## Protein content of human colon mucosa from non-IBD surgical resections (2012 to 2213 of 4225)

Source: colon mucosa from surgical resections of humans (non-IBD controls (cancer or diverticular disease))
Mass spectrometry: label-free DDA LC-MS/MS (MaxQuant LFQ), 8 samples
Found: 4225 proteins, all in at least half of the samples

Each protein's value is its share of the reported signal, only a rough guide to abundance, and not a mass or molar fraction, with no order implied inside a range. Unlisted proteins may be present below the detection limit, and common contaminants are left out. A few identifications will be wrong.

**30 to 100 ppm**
Gene	Name
ACOT11	Acyl-coenzyme A thioesterase 11
ACOT13	Acyl-coenzyme A thioesterase 13
ACSF3	Malonate--CoA ligase ACSF3, mitochondrial
ACSS1	Acetyl-coenzyme A synthetase 2-like, mitochondrial
ADSL	Adenylosuccinate lyase
AEBP1	Adipocyte enhancer-binding protein 1
AIF1	Allograft inflammatory factor 1
AIMP2	Aminoacyl tRNA synthase complex-interacting multifunctional protein 2
AIP	AH receptor-interacting protein
ALDH4A1	Delta-1-pyrroline-5-carboxylate dehydrogenase, mitochondrial
ANK1	Ankyrin-1
ANP32E	Acidic leucine-rich nuclear phosphoprotein 32 family member E
APP	Amyloid-beta precursor protein
ARHGEF7	Rho guanine nucleotide exchange factor 7
ARL8B	ADP-ribosylation factor-like protein 8B
ARPC5L	Actin-related protein 2/3 complex subunit 5-like protein
ASMTL	Probable bifunctional dTTP/UTP pyrophosphatase/methyltransferase protein
ATAD1	Outer mitochondrial transmembrane helix translocase
ATP6V1H	V-type proton ATPase subunit H
ATPAF1	ATP synthase mitochondrial F1 complex assembly factor 1
ATXN2L	Ataxin-2-like protein
BAX	Apoptosis regulator BAX
BLVRA	Biliverdin reductase A
BRI3BP	BRI3-binding protein
BROX	BRO1 domain-containing protein BROX
CASP3	Caspase-3
CASP7	Caspase-7
CBX1	Chromobox protein homolog 1
CCAR1	Cell division cycle and apoptosis regulator protein 1
CD38	ADP-ribosyl cyclase/cyclic ADP-ribose hydrolase 1
CD99	CD99 antigen
CDC42BPB	Serine/threonine-protein kinase MRCK beta
CELF2	CUGBP Elav-like family member 2
CHCHD2	Coiled-coil-helix-coiled-coil-helix domain-containing protein 2
CHP1	Calcineurin B homologous protein 1
CLPTM1	Putative lipid scramblase CLPTM1
CNN2	Calponin-2
COPS5	COP9 signalosome complex subunit 5
COQ5	2-methoxy-6-polyprenyl-1,4-benzoquinol methylase, mitochondrial
CRAT	Carnitine O-acetyltransferase
CSNK2A1/CSNK2A3	Casein kinase II subunit alpha
CSRP2	Cysteine and glycine-rich protein 2
CTSS	Cathepsin S
CUL1	Cullin-1
CUTA	Protein CutA
CYBA	Cytochrome b-245 light chain
CYP51A1	Lanosterol 14-alpha demethylase
DBI	Acyl-CoA-binding protein
DBN1	Drebrin
DNAJC11	DnaJ homolog subfamily C member 11
DNAJC13	DnaJ homolog subfamily C member 13
DNAJC5	DnaJ homolog subfamily C member 5
DNAJC7	DnaJ homolog subfamily C member 7
DRG1	Developmentally-regulated GTP-binding protein 1
DST	Dystonin
DYNLRB1	Dynein light chain roadblock-type 1
EDC4	Enhancer of mRNA-decapping protein 4
EGFR	Epidermal growth factor receptor
EIF1AX/EIF1AY	Eukaryotic translation initiation factor 1A, X-chromosomal
ELAPOR1	Endosome/lysosome-associated apoptosis and autophagy regulator 1
ENSP00000264193	
ENSP00000293677	
ENSP00000312235	
EPHB2	Ephrin type-B receptor 2
EXOC4	Exocyst complex component 4
FDXR	NADPH:adrenodoxin oxidoreductase, mitochondrial
FEN1	Flap endonuclease 1
FKBP15	FK506-binding protein 15
FNTA	Protein farnesyltransferase/geranylgeranyltransferase type-1 subunit alpha
FTL	Ferritin light chain
GALNT1	Polypeptide N-acetylgalactosaminyltransferase 1
GALNT12	Polypeptide N-acetylgalactosaminyltransferase 12
GLTP	Glycolipid transfer protein
GMPR2	GMP reductase 2
GNAQ	Guanine nucleotide-binding protein G(q) subunit alpha
GNG2	Guanine nucleotide-binding protein G(I)/G(S)/G(O) subunit gamma-2
GNG7	Guanine nucleotide-binding protein G(I)/G(S)/G(O) subunit gamma-7
GNPNAT1	Glucosamine 6-phosphate N-acetyltransferase
GPX4	Phospholipid hydroperoxide glutathione peroxidase GPX4
GSTM1	Glutathione S-transferase Mu 1
HAAO	3-hydroxyanthranilate 3,4-dioxygenase
HDDC3	Guanosine-3',5'-bis(diphosphate) 3'-pyrophosphohydrolase MESH1
HECTD3	E3 ubiquitin-protein ligase HECTD3
HSD17B8	(3R)-3-hydroxyacyl-CoA dehydrogenase
IAH1	Isoamyl acetate-hydrolyzing esterase 1 homolog
IGKV2-24/IGKV2D-24	Immunoglobulin kappa variable 2-24
IGLV3-19	Immunoglobulin lambda variable 3-19
IRF2BP2	Interferon regulatory factor 2-binding protein 2
ITGA3	Integrin alpha-3
KLKB1	Plasma kallikrein
LARP7	La-related protein 7
LHPP	Phospholysine phosphohistidine inorganic pyrophosphate phosphatase
LIG3	DNA ligase 3
LPCAT2	Lysophosphatidylcholine acyltransferase 2
LTBP4	Latent-transforming growth factor beta-binding protein 4
LXN	Latexin
MAGOHB/MAGOH	Protein mago nashi homolog 2
MAP1S	Microtubule-associated protein 1S
MAP2K6	Dual specificity mitogen-activated protein kinase kinase 6
MARK2	Serine/threonine-protein kinase MARK2
MCM6	DNA replication licensing factor MCM6
MCM7	DNA replication licensing factor MCM7
MIA2	Melanoma inhibitory activity protein 2
MPDU1	Mannose-P-dolichol utilization defect 1 protein
MRPL1	Large ribosomal subunit protein uL1m
MRPL11	Large ribosomal subunit protein uL11m
MRPL37	Large ribosomal subunit protein mL37
MRPL38	Large ribosomal subunit protein mL38
MRPL50	Large ribosomal subunit protein mL50
MRPS23	Small ribosomal subunit protein mS23
MRPS35	Small ribosomal subunit protein mS35
MTARC2	Mitochondrial amidoxime reducing component 2
MTREX	Exosome RNA helicase MTR4
MVD	Diphosphomevalonate decarboxylase
NAAA	N-acylethanolamine-hydrolyzing acid amidase
NAE1	NEDD8-activating enzyme E1 regulatory subunit
NDUFA11	NADH dehydrogenase [ubiquinone] 1 alpha subcomplex subunit 11
NDUFA6	NADH dehydrogenase [ubiquinone] 1 alpha subcomplex subunit 6
NDUFAB1	Acyl carrier protein, mitochondrial
NEK9	Serine/threonine-protein kinase Nek9
NHLRC2	NHL repeat-containing protein 2
NPLOC4	Nuclear protein localization protein 4 homolog
NUP155	Nuclear pore complex protein Nup155
NUP205	Nuclear pore complex protein Nup205
NUP210	Nuclear pore membrane glycoprotein 210
OCRL	Inositol polyphosphate 5-phosphatase OCRL
OXA1L	Mitochondrial inner membrane protein OXA1L
PAFAH1B2	Platelet-activating factor acetylhydrolase IB subunit alpha2
PAWR	PRKC apoptosis WT1 regulator protein
PAXX	Protein PAXX
PBXIP1	Pre-B-cell leukemia transcription factor-interacting protein 1
PCYT1A	Choline-phosphate cytidylyltransferase A
PDCD10	Programmed cell death protein 10
PDLIM4	PDZ and LIM domain protein 4
PEF1	Peflin
PFDN5	Prefoldin subunit 5
PFDN6	Prefoldin subunit 6
PFN2	Profilin-2
PITHD1	PITH domain-containing protein 1
PLIN4	Perilipin-4
PLRG1	Pleiotropic regulator 1
PNPO	Pyridoxine-5'-phosphate oxidase
PNPT1	Polyribonucleotide nucleotidyltransferase 1, mitochondrial
PON1	Serum paraoxonase/arylesterase 1
POTEE	POTE ankyrin domain family member E
PPP1CA	Serine/threonine-protein phosphatase PP1-alpha catalytic subunit
PRKAA1	5'-AMP-activated protein kinase catalytic subunit alpha-1
PRKRA	Interferon-inducible double-stranded RNA-dependent protein kinase activator A
PRPF6	Pre-mRNA-processing factor 6
PSMD10	26S proteasome non-ATPase regulatory subunit 10
PTP4A2	Protein tyrosine phosphatase type IVA 2
PTPN23	Tyrosine-protein phosphatase non-receptor type 23
PTPRF	Receptor-type tyrosine-protein phosphatase F
PXN	Paxillin
RALB	Ras-related protein Ral-B
RALGAPB	Ral GTPase-activating protein subunit beta
RBM12	RNA-binding protein 12
RO60	RNA-binding protein RO60
RPS28	Small ribosomal subunit protein eS28
SCRIB	Protein scribble homolog
SDC1	Syndecan-1
SEPTIN8	Septin-8
SERPINA6	Corticosteroid-binding globulin
SF3B4	Splicing factor 3B subunit 4
SGCD	Delta-sarcoglycan
SLTM	SAFB-like transcription modulator
SNRNP40	U5 small nuclear ribonucleoprotein 40 kDa protein
SNRPE	Small nuclear ribonucleoprotein E
SNX4	Sorting nexin-4
SPRYD4	SPRY domain-containing protein 4
SRCAP	Helicase SRCAP
SRSF10	Serine/arginine-rich splicing factor 10
ST6GALNAC1	Alpha-N-acetylgalactosaminide alpha-2,6-sialyltransferase 1
STAT5B	Signal transducer and activator of transcription 5B
STRN	Striatin
SUMO1	Small ubiquitin-related modifier 1
SYMPK	Symplekin
TACO1	Translational activator of cytochrome c oxidase 1
TAP1	Antigen peptide transporter 1
TARS2	Threonine--tRNA ligase, mitochondrial
TCOF1	Treacle protein
THYN1	Thymocyte nuclear protein 1
TIMM13	Mitochondrial import inner membrane translocase subunit Tim13
TMED4	Transmembrane emp24 domain-containing protein 4
TMT1B	Thiol S-methyltransferase TMT1B
TOMM22	Mitochondrial import receptor subunit TOM22 homolog
TOR1AIP2	Torsin-1A-interacting protein 2
TSG101	Tumor susceptibility gene 101 protein
TUBB3	Tubulin beta-3 chain
TUBB6	Tubulin beta-6 chain
U2SURP	U2 snRNP-associated SURP motif-containing protein
UBQLN1	Ubiquilin-1
UBXN1	UBX domain-containing protein 1
UCHL5	Ubiquitin carboxyl-terminal hydrolase isozyme L5
UFC1	Ubiquitin-fold modifier-conjugating enzyme 1
UMPS	Uridine 5'-monophosphate synthase
USP15	Ubiquitin carboxyl-terminal hydrolase 15
VBP1	Prefoldin subunit 3
VWA8	von Willebrand factor A domain-containing protein 8
WASL	Actin nucleation-promoting factor WASL
WDR77	Methylosome protein WDR77
XRN2	5'-3' exoribonuclease 2